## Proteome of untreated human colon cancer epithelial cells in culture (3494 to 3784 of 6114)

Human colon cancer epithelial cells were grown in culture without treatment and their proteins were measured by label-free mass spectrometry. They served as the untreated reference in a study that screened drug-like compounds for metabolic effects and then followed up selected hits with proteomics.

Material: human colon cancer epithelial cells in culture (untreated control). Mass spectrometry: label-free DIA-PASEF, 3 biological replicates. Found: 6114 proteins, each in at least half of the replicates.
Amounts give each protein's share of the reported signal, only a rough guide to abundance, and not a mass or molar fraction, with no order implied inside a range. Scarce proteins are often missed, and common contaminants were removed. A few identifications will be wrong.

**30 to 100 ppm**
• ACADS (Short-chain specific acyl-CoA dehydrogenase, mitochondrial)
• ACBD6 (Acyl-CoA-binding domain-containing protein 6)
• ACSS2 (Acetyl-coenzyme A synthetase, cytoplasmic)
• ADGRG1 (Adhesion G-protein coupled receptor G1)
• AFF4 (AF4/FMR2 family member 4)
• AGO2 (Protein argonaute-2)
• AJUBA (LIM domain-containing protein ajuba)
• AMD1 (S-adenosylmethionine decarboxylase proenzyme)
• ANKRD13A (Ankyrin repeat domain-containing protein 13A)
• APOBEC3B (DNA dC->dU-editing enzyme APOBEC-3B)
• ARHGAP27 (Rho GTPase-activating protein 27)
• ARHGAP35 (Rho GTPase-activating protein 35)
• ARL6IP1 (ADP-ribosylation factor-like protein 6-interacting protein 1)
• ASB6 (Ankyrin repeat and SOCS box protein 6)
• ASDURF (ASNSD1 upstream open reading frame protein)
• ATF7IP (Activating transcription factor 7-interacting protein 1)
• ATP2B1 (Plasma membrane calcium-transporting ATPase 1)
• ATXN3 (Ataxin-3)
• ATXN7L3B (Ataxin-7-like protein 3B)
• AVEN (Cell death regulator Aven)
• BAD (Bcl2-associated agonist of cell death)
• BCKDHA (2-oxoisovalerate dehydrogenase subunit alpha, mitochondrial)
• BCKDHB (2-oxoisovalerate dehydrogenase subunit beta, mitochondrial)
• BCL10 (B-cell lymphoma/leukemia 10)
• BCR (Breakpoint cluster region protein)
• BDH1 (D-beta-hydroxybutyrate dehydrogenase, mitochondrial)
• BLOC1S2 (Biogenesis of lysosome-related organelles complex 1 subunit 2)
• BRCC3 (Lys-63-specific deubiquitinase BRCC36)
• BRMS1 (Breast cancer metastasis-suppressor 1)
• BRSK2 (Serine/threonine-protein kinase BRSK2)
• BUB1B (Mitotic checkpoint serine/threonine-protein kinase BUB1 beta)
• C5orf24 (UPF0461 protein C5orf24)
• C8orf82 (UPF0598 protein C8orf82)
• CALCOCO2 (Calcium-binding and coiled-coil domain-containing protein 2)
• CCDC93 (Coiled-coil domain-containing protein 93)
• CDC20 (Cell division cycle protein 20 homolog)
• CDC37L1 (Hsp90 co-chaperone Cdc37-like 1)
• CDCA5 (Sororin)
• CDH1 (Cadherin-1)
• CDK11A (Cyclin-dependent kinase 11A)
• CENPH (Centromere protein H)
• CEP85 (Centrosomal protein of 85 kDa)
• CERS2 (Ceramide synthase 2)
• CERT1 (Ceramide transfer protein)
• CHCHD6 (MICOS complex subunit MIC25)
• CHMP2A (Charged multivesicular body protein 2a)
• CHTF18 (Chromosome transmission fidelity protein 18 homolog)
• CLYBL (Citramalyl-CoA lyase, mitochondrial)
• CMTR1 (Cap-specific mRNA (nucleoside-2'-O-)-methyltransferase 1)
• CNOT10 (CCR4-NOT transcription complex subunit 10)
• CNOT4 (CCR4-NOT transcription complex subunit 4)
• COA3 (Cytochrome c oxidase assembly factor 3 homolog, mitochondrial)
• COG7 (Conserved oligomeric Golgi complex subunit 7)
• COPG2 (Coatomer subunit gamma-2)
• COPRS (Coordinator of PRMT5 and differentiation stimulator)
• CSNK1G2 (Casein kinase I isoform gamma-2)
• CSRP2 (Cysteine and glycine-rich protein 2)
• CTDSPL2 (CTD small phosphatase-like protein 2)
• CTSL (Procathepsin L)
• DBR1 (Lariat debranching enzyme)
• DCAF8 (DDB1- and CUL4-associated factor 8)
• DDX28 (Probable ATP-dependent RNA helicase DDX28)
• DHRS11 (Dehydrogenase/reductase SDR family member 11)
• DNAJB2 (DnaJ homolog subfamily B member 2)
• DNAJC10 (DnaJ homolog subfamily C member 10)
• DPP9 (Dipeptidyl peptidase 9)
• DTNBP1 (Dysbindin)
• DUS1L (tRNA-dihydrouridine(16/17) synthase [NAD(P)(+)]-like)
• DUS3L (tRNA-dihydrouridine(47) synthase [NAD(P)(+)]-like)
• DUSP23 (Dual specificity protein phosphatase 23)
• DUSP3 (Dual specificity protein phosphatase 3)
• EEF2K (Eukaryotic elongation factor 2 kinase)
• EIPR1 (EARP and GARP complex-interacting protein 1)
• ENDOG (Endonuclease G, mitochondrial)
• EPB41 (Protein 4.1)
• ESRP2 (Epithelial splicing regulatory protein 2)
• ESYT2 (Extended synaptotagmin-2)
• EXOC5 (Exocyst complex component 5)
• EXOC7 (Exocyst complex component 7)
• FAIM (Fas apoptotic inhibitory molecule 1)
• FAM177A1 (Protein FAM177A1)
• FANCD2 (Fanconi anemia group D2 protein)
• FARS2 (Phenylalanine--tRNA ligase, mitochondrial)
• FBXO6 (F-box only protein 6)
• FCF1 (rRNA-processing protein FCF1 homolog)
• FTL (Ferritin light chain)
• GCAT (2-amino-3-ketobutyrate coenzyme A ligase, mitochondrial)
• GCC1 (GRIP and coiled-coil domain-containing protein 1)
• GDAP1 (Ganglioside-induced differentiation-associated protein 1)
• GLA (Alpha-galactosidase A)
• GLE1 (mRNA export factor GLE1)
• GNA13 (Guanine nucleotide-binding protein subunit alpha-13)
• GNAQ (Guanine nucleotide-binding protein G(q) subunit alpha)
• GPN2 (GPN-loop GTPase 2)
• GRPEL2 (GrpE protein homolog 2, mitochondrial)
• GSK3A (Glycogen synthase kinase-3 alpha)
• GTF2H1 (General transcription factor IIH subunit 1)
• GTF2H2 (General transcription factor IIH subunit 2)
• GTPBP1 (GTP-binding protein 1)
• GULP1 (PTB domain-containing engulfment adapter protein 1)
• HABP4 (Intracellular hyaluronan-binding protein 4)
• HERC2 (E3 ubiquitin-protein ligase HERC2)
• HLTF (Helicase-like transcription factor)
• HM13 (Signal peptide peptidase)
• HMGCL (Hydroxymethylglutaryl-CoA lyase, mitochondrial)
• HMOX1 (Heme oxygenase 1)
• HOMER3 (Homer protein homolog 3)
• HOOK3 (Protein Hook homolog 3)
• HSD17B7 (3-keto-steroid reductase/17-beta-hydroxysteroid dehydrogenase 7)
• HSPA13 (Heat shock 70 kDa protein 13)
• IFRD2 (Interferon-related developmental regulator 2)
• INTS9 (Integrator complex subunit 9)
• IPO8 (Importin-8)
• IRF2BP2 (Interferon regulatory factor 2-binding protein 2)
• IRGQ (Immunity-related GTPase family Q protein)
• ISG20L2 (Interferon-stimulated 20 kDa exonuclease-like 2)
• IST1 (IST1 homolog)
• KIF11 (Kinesin-like protein KIF11)
• KIF21A (Kinesin-like protein KIF21A)
• KIF3A (Kinesin-like protein KIF3A)
• KIF3C (Kinesin-like protein KIF3C)
• KIFC1 (Kinesin-like protein KIFC1)
• KIN (DNA/RNA-binding protein KIN17)
• LANCL1 (Glutathione S-transferase LANCL1)
• LAS1L (Ribosomal biogenesis protein LAS1L)
• LIMD1 (LIM domain-containing protein 1)
• LRRC40 (Leucine-rich repeat-containing protein 40)
• LZTS2 (Leucine zipper putative tumor suppressor 2)
• MAFG (Transcription factor MafG)
• MALSU1 (Mitochondrial assembly of ribosomal large subunit protein 1)
• MAP3K20 (Mitogen-activated protein kinase kinase kinase 20)
• MAP4K3 (Mitogen-activated protein kinase kinase kinase kinase 3)
• MAPK9 (Mitogen-activated protein kinase 9)
• MDN1 (Midasin)
• MED13L (Mediator of RNA polymerase II transcription subunit 13-like)
• MED14 (Mediator of RNA polymerase II transcription subunit 14)
• METTL13 (eEF1A lysine and N-terminal methyltransferase)
• MICAL3 ([F-actin]-monooxygenase MICAL3)
• MIEN1 (Migration and invasion enhancer 1)
• MORF4L2 (Mortality factor 4-like protein 2)
• MPZL1 (Myelin protein zero-like protein 1)
• MRE11 (Double-strand break repair protein MRE11)
• MRPL2 (Large ribosomal subunit protein uL2m)
• MRPL27 (Large ribosomal subunit protein bL27m)
• MRPS11 (Small ribosomal subunit protein uS11m)
• MRPS18C (Small ribosomal subunit protein bS18m)
• MSRB2 (Methionine-R-sulfoxide reductase B2, mitochondrial)
• MTR (Methionine synthase)
• MXRA7 (Matrix-remodeling-associated protein 7)
• MYL6B (Myosin light chain 6B)
• NAA16 (N-alpha-acetyltransferase 16, NatA auxiliary subunit)
• NACC1 (Nucleus accumbens-associated protein 1)
• NDUFB7 (NADH dehydrogenase [ubiquinone] 1 beta subcomplex subunit 7)
• NEU1 (Sialidase-1)
• NFYC (Nuclear transcription factor Y subunit gamma)
• NIBAN1 (Protein Niban 1)
• NMNAT1 (Nicotinamide/nicotinic acid mononucleotide adenylyltransferase 1)
• NMRAL1 (NmrA-like family domain-containing protein 1)
• NOS1AP (Carboxyl-terminal PDZ ligand of neuronal nitric oxide synthase protein)
• NSD2 (Histone-lysine N-methyltransferase NSD2)
• NT5E (5'-nucleotidase)
• NUMB (Protein numb homolog)
• NUP188 (Nucleoporin NUP188)
• NUP88 (Nuclear pore complex protein Nup88)
• NUSAP1 (Nucleolar and spindle-associated protein 1)
• OTUD4 (OTU domain-containing protein 4)
• OXLD1 (Oxidoreductase-like domain-containing protein 1)
• OXSM (3-oxoacyl-[acyl-carrier-protein] synthase, mitochondrial)
• PAK1 (Serine/threonine-protein kinase PAK 1)
• PASK (PAS domain-containing serine/threonine-protein kinase)
• PCIF1 (mRNA (2'-O-methyladenosine-N(6)-)-methyltransferase)
• PCSK9 (Proprotein convertase subtilisin/kexin type 9)
• PCYOX1L (Prenylcysteine oxidase 1-like)
• PDK2 ([Pyruvate dehydrogenase (acetyl-transferring)] kinase isozyme 2, mitochondrial)
• PDXP (Chronophin)
• PET100 (Protein PET100 homolog, mitochondrial)
• PHLDB1 (Pleckstrin homology-like domain family B member 1)
• PIK3R2 (Phosphatidylinositol 3-kinase regulatory subunit beta)
• PITPNC1 (Cytoplasmic phosphatidylinositol transfer protein 1)
• PKP2 (Plakophilin-2)
• PLD3 (5'-3' exonuclease PLD3)
• PLEKHA1 (Pleckstrin homology domain-containing family A member 1)
• POU2F1 (POU domain, class 2, transcription factor 1)
• PPIL2 (RING-type E3 ubiquitin-protein ligase PPIL2)
• PPP1R11 (E3 ubiquitin-protein ligase PPP1R11)
• PPP1R37 (Protein phosphatase 1 regulatory subunit 37)
• PPP1R9A (Neurabin-1)
• PPP6R2 (Serine/threonine-protein phosphatase 6 regulatory subunit 2)
• PRKCI (Protein kinase C iota type)
• PSMG2 (Proteasome assembly chaperone 2)
• PTPN23 (Tyrosine-protein phosphatase non-receptor type 23)
• PUM2 (Pumilio homolog 2)
• QRSL1 (Glutamyl-tRNA(Gln) amidotransferase subunit A, mitochondrial)
• RAB3A (Ras-related protein Rab-3A)
• RAB9A (Ras-related protein Rab-9A)
• RABL2A (Rab-like protein 2A)
• RAD18 (E3 ubiquitin-protein ligase RAD18)
• RAD50 (DNA repair protein RAD50)
• RAPGEF6 (Rap guanine nucleotide exchange factor 6)
• RBM19 (Probable RNA-binding protein 19)
• RBMS1 (RNA-binding motif, single-stranded-interacting protein 1)
• REPIN1 (DNA-binding protein REPIN1)
• RING1 (E3 ubiquitin-protein ligase RING1)
• RIOK2 (Serine/threonine-protein kinase RIO2)
• RNASEH2A (Ribonuclease H2 subunit A)
• RNF214 (RING finger protein 214)
• RP9 (Retinitis pigmentosa 9 protein)
• RPS19BP1 (Active regulator of SIRT1)
• RPS6KA4 (Ribosomal protein S6 kinase alpha-4)
• RRAGC (Ras-related GTP-binding protein C)
• RREB1 (Ras-responsive element-binding protein 1)
• RTKN (Rhotekin)
• SAPCD2 (Suppressor APC domain-containing protein 2)
• SCLY (Selenocysteine lyase)
• SCPEP1 (Retinoid-inducible serine carboxypeptidase)
• SCRN2 (Secernin-2)
• SCYL1 (N-terminal kinase-like protein)
• SELENOM (Selenoprotein M)
• SEPTIN8 (Septin-8)
• SETD1A (Histone-lysine N-methyltransferase SETD1A)
• SGPL1 (Sphingosine-1-phosphate lyase 1)
• SH3GLB1 (Endophilin-B1)
• SIRT3 (NAD-dependent protein deacetylase sirtuin-3, mitochondrial)
• SIX4 (Homeobox protein SIX4)
• SMARCA2 (SWI/SNF-related matrix-associated actin-dependent regulator of chromatin subfamily A member 2)
• SNTB2 (Beta-2-syntrophin)
• SNX17 (Sorting nexin-17)
• SPC24 (Kinetochore protein Spc24)
• SPEN (Msx2-interacting protein)
• SPOUT1 (28S rRNA (uridine-N(3))-methyltransferase)
• SRBD1 (S1 RNA-binding domain-containing protein 1)
• SSH2 (Protein phosphatase Slingshot homolog 2)
• STAU2 (Double-stranded RNA-binding protein Staufen homolog 2)
• STK4 (Serine/threonine-protein kinase 4)
• STXBP3 (Syntaxin-binding protein 3)
• SUDS3 (Sin3 histone deacetylase corepressor complex component SDS3)
• SYNJ2 (Synaptojanin-2)
• TAF4 (Transcription initiation factor TFIID subunit 4)
• TAOK3 (Serine/threonine-protein kinase TAO3)
• TBC1D9B (TBC1 domain family member 9B)
• TBCE (Tubulin-specific chaperone E)
• TCF7L2 (Transcription factor 7-like 2)
• TDP1 (Tyrosyl-DNA phosphodiesterase 1)
• TELO2 (Telomere length regulation protein TEL2 homolog)
• THAP12 (52 kDa repressor of the inhibitor of the protein kinase)
• THOC7 (THO complex subunit 7)
• TJP3 (Tight junction protein ZO-3)
• TMEM43 (Transmembrane protein 43)
• TMX2 (Thioredoxin-related transmembrane protein 2)
• TNPO2 (Transportin-2)
• TOP1MT (DNA topoisomerase I, mitochondrial)
• TP53RK (EKC/KEOPS complex subunit TP53RK)
• TPMT (Thiopurine S-methyltransferase)
• TRAPPC1 (Trafficking protein particle complex subunit 1)
• TRAPPC4 (Trafficking protein particle complex subunit 4)
• TRAPPC5 (Trafficking protein particle complex subunit 5)
• TRIM5 (Tripartite motif-containing protein 5)
• TRMT61A (tRNA (adenine(58)-N(1))-methyltransferase catalytic subunit TRMT61A)
• TRUB2 (Pseudouridylate synthase TRUB2, mitochondrial)
• TSEN15 (tRNA-splicing endonuclease subunit Sen15)
• TTC27 (Tetratricopeptide repeat protein 27)
• TTC38 (Tetratricopeptide repeat protein 38)
• UBE2B (Ubiquitin-conjugating enzyme E2 B)
• UBL7 (Ubiquitin-like protein 7)
• UNG (Uracil-DNA glycosylase)
• UPF2 (Regulator of nonsense transcripts 2)
• UQCRQ (Cytochrome b-c1 complex subunit 8)
• URI1 (Unconventional prefoldin RPB5 interactor 1)
• USP16 (Ubiquitin carboxyl-terminal hydrolase 16)
• UTP11 (Probable U3 small nucleolar RNA-associated protein 11)
• VPS16 (Vacuolar protein sorting-associated protein 16 homolog)
• VPS36 (Vacuolar protein-sorting-associated protein 36)
• VPS51 (Vacuolar protein sorting-associated protein 51 homolog)
• WAC (WW domain-containing adapter protein with coiled-coil)
• WASF2 (Actin-binding protein WASF2)
• WBP4 (WW domain-binding protein 4)
• WDR11 (WD repeat-containing protein 11)
• WDR13 (WD repeat-containing protein 13)
• WIPF2 (WAS/WASL-interacting protein family member 2)
• WIZ (Protein Wiz)
• XPC (DNA repair protein complementing XP-C cells)
• XPO4 (Exportin-4)
• XPO7 (Exportin-7)
• YTHDF1 (YTH domain-containing family protein 1)
• ZBTB10 (Zinc finger and BTB domain-containing protein 10)
• ZBTB11 (Zinc finger and BTB domain-containing protein 11)
• ZBTB40 (Zinc finger and BTB domain-containing protein 40)
• ZBTB8OS (Protein archease)
• ZC3H13 (Zinc finger CCCH domain-containing protein 13)
• ZFYVE16 (Zinc finger FYVE domain-containing protein 16)
• ZGPAT (Zinc finger CCCH-type with G patch domain-containing protein)